**Atp2b2 (Plasma membrane calcium-transporting ATPase 2) in Mus musculus**

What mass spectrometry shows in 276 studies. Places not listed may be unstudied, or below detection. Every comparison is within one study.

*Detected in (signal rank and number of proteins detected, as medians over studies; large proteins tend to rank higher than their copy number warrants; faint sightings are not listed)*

  medial prefrontal cortex; no. 49 of 2400 (1 study)
  Purkinje cells; no. 62 of 2600 (1 study)
  prefrontal cortex; no. 100 of 5600 (4 studies, 29 to 3200)
  cerebellum; no. 84 of 3500 (12 studies, middle half 63 to 120)
  thalamus; no. 110 of 5200 (2 studies, 46 to 160)
  mixed forebrain culture; no. 99 of 3300 (1 study)
  ventral tegmental area; no. 98 of 3200 (1 study)
  brain; no. 110 of 4400 (48 studies, middle half 63 to 260)
  motor cortex; no. 84 of 2100 (1 study)
  cerebral cortex; no. 140 of 4400 (16 studies, middle half 88 to 300)
  cortex; no. 100 of 2500 (5 studies, 16 to 240)
  forebrain; no. 150 of 4700 (2 studies, 110 to 190)
  striatum; no. 160 of 4700 (11 studies, middle half 120 to 270)
  corpus callosum; no. 180 of 5100 (2 studies, 160 to 210)
  spinal cord; no. 160 of 3300 (6 studies, 100 to 720)
  frontal cortex; no. 200 of 4200 (3 studies, 71 to 230)
  cultured hippocampal neurons; no. 220 of 4400 (1 study)
  brainstem; no. 240 of 5000 (2 studies, 220 to 260)
  hippocampus; no. 240 of 4100 (47 studies, middle half 170 to 380)
  caudate putamen; no. 180 of 1500 (1 study)
  dentate gyrus; no. 320 of 3800 (2 studies, 88 to 560)
  nucleus accumbens; no. 220 of 1700 (4 studies, 140 to 270)
  hypothalamus; no. 380 of 5000 (8 studies, middle half 300 to 540)
  hippocampal graft (Homo sapiens with Mus musculus); no. 500 of 7600 (1 study)
  hippocampal CA pyramidal cell layer; no. 370 of 3800 (1 study)
  dentate gyrus granule cell layer; no. 400 of 3700 (1 study)
  medial forebrain bundle; no. 260 of 1500 (1 study)
  ventral mesencephalon; no. 260 of 1500 (1 study)
  hippocampal slice culture; no. 300 of 1800 (1 study)
  retina; no. 530 of 4400 (13 studies, middle half 430 to 880)
  cortico-hippocampal neurons; no. 500 of 3800 (1 study)
  forebrain excitatory neurons; no. 560 of 4700 (1 study)
  brain endothelial cells; no. 580 of 4900 (4 studies, 320 to 1500)
  cortical neurons; no. 620 of 5200 (8 studies, middle half 410 to 1100)
  hippocampal neurons; no. 820 of 7300 (2 studies, 480 to 1200)
  MIN6 cells; no. 870 of 8300 (1 study)
  cortical neurons (Mus musculus with West Nile virus); no. 690 of 4800 (1 study)
  primary neurons; no. 710 of 5000 (2 studies, 580 to 840)
  neural retina; no. 830 of 6200 (2 studies, 640 to 1000)
  cerebral microvessels; no. 620 of 2300 (1 study)
  suprachiasmatic nucleus; no. 510 of 1500 (1 study)
  circle of Willis; no. 880 of 4000 (1 study)
  midbrain; no. 1100 of 5100 (1 study)
  sciatic nerve; no. 1400 of 6400 (5 studies, 1000 to 2500)
  tendon; no. 930 of 2300 (1 study)
  reticulocytes; no. 880 of 2000 (1 study)
  ovary; no. 1500 of 5900 (1 study)
  dorsal root ganglion; no. 1800 of 7900 (3 studies, 200 to 3200)
  cerebrospinal fluid; no. 750 of 1300 (2 studies, 200 to 1300)
  RAW264.7 cells (Mus musculus with Streptococcus suis); no. 1100 of 2800 (1 study)
  colon (Mus musculus with Citrobacter rodentium); no. 1500 of 4700 (1 study)
  astrocytes; no. 2200 of 6200 (1 study)
  pancreatic cancer cells; no. 2500 of 7100 (1 study)
  inhibitory forebrain neurons; no. 2000 of 3800 (1 study)
  pancreatic islets; no. 3100 of 8400 (3 studies, 2800 to 3700)
  cortical GFP-negative cells; no. 2300 of 4700 (1 study)
  brown adipose tissue; no. 2900 of 6100 (3 studies, 690 to 4500)
  lung; no. 3500 of 8400 (5 studies, 810 to 5500)
  lung tumor; no. 2600 of 4400 (1 study)
  cortical cultures; no. 2500 of 4200 (1 study)
  microglia; no. 3100 of 6500 (6 studies, 1100 to 4800)
  visceral adipose tissue; no. 3900 of 8700 (1 study)
  subcutaneous adipose tissue; no. 4000 of 8700 (1 study)
  liver sinusoidal endothelial cells; no. 3600 of 6500 (1 study)
  spleen; no. 3500 of 5800 (2 studies, 2000 to 4900)
  stomach; no. 4300 of 8000 (2 studies, 3900 to 4800)
  Hepa 1-6 cells; no. 4600 of 7800 (1 study)
  posterior presomitic mesoderm; no. 5200 of 7800 (1 study)
  somites; no. 5300 of 7800 (1 study)
  anterior presomitic mesoderm; no. 5300 of 7800 (1 study)
  spinal cord macrophages; no. 5800 of 8400 (1 study)

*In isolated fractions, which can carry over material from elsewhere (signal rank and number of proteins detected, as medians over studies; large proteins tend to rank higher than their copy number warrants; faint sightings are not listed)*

  forebrain, integral membranes; no. 8 of 1900 (1 study)
  cerebral cortex, synaptic membranes; no. 7 of 1100 (1 study)
  cerebellum, synaptic membranes; no. 12 of 3000 (1 study)
  brain, membranes; no. 22 of 3900 (3 studies, 13 to 150)
  cerebral cortex, synaptoneurosomes; no. 33 of 5500 (2 studies, 20 to 46)
  brain, synaptoneurosomes; no. 30 of 4300 (1 study)
  brain, synaptosomes; no. 24 of 1800 (1 study)
  brain, synaptic vesicles; no. 36 of 3100 (1 study)
  striatum synaptosomes, synaptosomes; no. 34 of 2500 (1 study)
  hippocampus, autophagic vesicles; no. 30 of 1800 (1 study)
  prefrontal cortex, synaptic membranes; no. 48 of 3100 (1 study)
  cerebral cortex, synaptosomes; no. 72 of 6400 (2 studies, 56 to 87)
  hippocampus, synaptic membranes; no. 58 of 2900 (1 study)
  striatum, synaptic membranes; no. 57 of 2700 (2 studies, 46 to 68)
  hippocampus, FACS-sorted mossy fiber synaptosomes; no. 58 of 2400 (1 study)
  brain, extracellular vesicles; no. 50 of 1700 (4 studies, 29 to 150)
  synaptosomes; no. 70 of 2300 (2 studies, 63 to 77)
  brain and spinal cord, myelin; no. 120 of 4400 (1 study)
  brain, myelin; no. 61 of 1000 (3 studies, 41 to 65)
  striatum, synaptosomes; no. 180 of 7800 (1 study)
  inferior colliculus, synaptosome-enriched P2 fraction; no. 140 of 4700 (1 study)
  hippocampus, synaptosomes; no. 140 of 3900 (6 studies, 46 to 290)
  spinal cord, insoluble fraction; no. 150 of 3800 (1 study)
  striatum, extracellular vesicles; no. 67 of 790 (1 study)
  cerebral cortex, synaptic fraction; no. 100 of 1700 (1 study)
  cerebral cortex, cytosol; no. 240 of 8200 (1 study)
  brain, mitochondria; no. 130 of 2400 (3 studies, 83 to 200)
  brain, amyloid plaques; no. 85 of 610 (1 study)
  striatum, crude synaptosomes; no. 100 of 830 (1 study)
  hippocampus, cytosol; no. 440 of 7800 (1 study)
  cerebellar neurons, axons; no. 170 of 1100 (1 study)
  hippocampus, P2 membrane fraction; no. 280 of 2900 (1 study)
  cortical neurons, axons; no. 220 of 1100 (1 study)
  retina, membranes; no. 370 of 2600 (2 studies, 160 to 580)
  lung, integral membranes; no. 490 of 2200 (1 study)
  intestine, integral membranes; no. 500 of 1900 (1 study)
  frontal cortex, synaptosomes; no. 710 of 3000 (1 study)
  cortical neurons, membranes; no. 570 of 1900 (1 study)
  spleen, integral membranes; no. 630 of 2200 (1 study)

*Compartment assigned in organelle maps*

  plasma membrane; cortical neurons, E14TG2a cells

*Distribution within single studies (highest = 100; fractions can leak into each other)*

  cerebellum 100, telencephalon 76, skeletal muscle 39, spleen 39, down to liver 35
  brain 100, kidney 7, liver 7
  cerebellum 100, cerebral cortex 71, hippocampus 50
  brain 100, kidney 11, liver 10
  dorsal spinal cord 100, sciatic nerve 15, dorsal root ganglion 10, paw skin 4
  cerebellum 100, frontal cortex 70, tectum 54, olfactory bulb 48, down to septum 34

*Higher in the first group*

  brain of C57BL/6J mice | 4 weeks vs 1 week of age | 4.1× (n=9)
  cytoplasmic fraction of livers from 3-month-old C57BL/6 mice | hepatocyte-specific Atg7 knockout vs control | 4.9×
  liver of mice | high-fat diet vs normal chow diet | 1.6× (n=8)
  neocortex lysate of CD-1 mice | E15.5 vs E14 | 6× (n=3)
  neocortex lysate of CD-1 mice | P0 vs E17 | 2× (n=3)
  polysome fraction from neocortex of CD-1 mice | E17 vs E15.5 | 2.1× (n=3)

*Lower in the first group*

  laser-microdissected brain tissue regions of mice | amyloid plaques of APPPS1-21 mice vs regions of non-transgenic littermates | 1.6× (n=6)
  NP-40 soluble fraction of left ventricles of 14-17 week old mice | Rbm20 R636Q knock-in vs wild type | 1.5× (n=6)
  kidney of C57BL/6J mice | 4 weeks vs 1 week of age | quantified only in 1 week (n=10)
  outer nuclear layer of retinas from 2.5-month-old mice | rod-specific Vhl knockout vs control | 3.3× (n=6)
  sciatic nerve of 4-week-old male mice | spared nerve injury vs sham surgery, 14 days after | 1.6× (n=6)
  striatum of mice | R6/2 vs non-carrier, both with astrocyte-targeted ZFP | 1.5× (n=3)

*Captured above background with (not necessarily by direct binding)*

  streptavidin pull-downs of biotinylated proteins from isolated cortical blood vessels of adult mice with astrocyte-specific AAV expression | astrocyte TurboID endfoot pull-down vs tdTomato control pull-down, both PBS-injected | 3.4× (n=3)
  streptavidin pull-downs of biotinylated proteins from isolated cortical blood vessels of adult mice with astrocyte-specific AAV expression | astrocyte TurboID endfoot pull-down vs tdTomato control pull-down, both LPS-injected | 5× (n=3)
  anti-14-3-3θ pull-downs from cortex of 3-month-old mice vs rabbit IgG control pull-downs from cortex of 3-month-old mice | anti-14-3-3θ pull-down vs rabbit IgG pull-down in Cre control mice | 13× (n=12)
  anti-DDX41 or IgG immunoprecipitates from mouse retina | anti-DDX41 pull-down from wild-type vs IgG control pull-down | 2.5× (n=4)

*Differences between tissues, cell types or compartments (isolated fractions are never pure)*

  Mus musculus brain | MDVs vs parental mitochondria, PINK1 wild-type | 7× lower (n=3)
  Mus musculus brain | MDVs vs parental mitochondria, PINK1 knockout | 4.3× lower (n=3)
  Mus musculus | brain capillary fraction vs whole brain lysate | 10× lower (n=4)
  Mus musculus | isolated brain endothelial cells vs full brain tissue | 12× lower (n=4)
  Mus musculus | dorsal spinal cord vs dorsal root ganglia | 10× higher (n=6)
  Mus musculus | hippocampus vs cerebral cortex | 1.9× lower (n=16)
  Mus musculus | kidney vs brain | 14× lower (n=2)
  Mus musculus | kidney vs brain | 9.3× lower (n=2)
  Mus musculus | liver vs brain | 14× lower (n=2)
  Mus musculus | liver vs brain | 10× lower (n=2)
  Mus musculus | telencephalon vs cerebellum | 1.3× lower (n=4)

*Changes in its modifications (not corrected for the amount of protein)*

  S1105 phosphorylation (Q9R0K7): cortex of 4-6 week-old mice | TrkC D240A;D242A knock-in vs wild type | 1.5× lower (n=4)
  S1115 phosphorylation (Q9R0K7): hippocampus of adult male C57BL/6N mice | pilocarpine-induced status epilepticus vs mock treatment, both 24 h after, diazepam given to both | 1.4× lower (n=4)
  S1115 phosphorylation (Q9R0K7): isolated pancreatic islets of mice | norepinephrine (30 min) vs untreated | 1.4× lower (n=3)
  S1133 phosphorylation (Q9R0K7): cultured hippocampal neurons from mouse embryos (DIV21) | high KCl (56 mM, 5 min) vs low KCl (5.6 mM, 5 min) | 2.1× lower (n=4)
  S1133+T1143 phosphorylation (Q9R0K7): hippocampus of 4-week-old mice | TrkC D240A;D242A knock-in vs wild type | 1.4× higher (n=4)
  S1170 phosphorylation (Q9R0K7): cultured hippocampal neurons from mouse embryos (DIV21) | high KCl (56 mM, 5 min) vs low KCl (5.6 mM, 5 min) | 1.7× lower (n=4)
  S319 phosphorylation (Q9R0K7): hippocampus of adult male C57BL/6N mice | pilocarpine-induced status epilepticus vs mock treatment, both 4 h after, diazepam given to both | 1.3× higher (n=4)
  T27 phosphorylation (Q9R0K7): hippocampus of adult male C57BL/6N mice | pilocarpine-induced status epilepticus vs mock treatment, both 4 h after, diazepam given to both | 1.4× higher (n=4)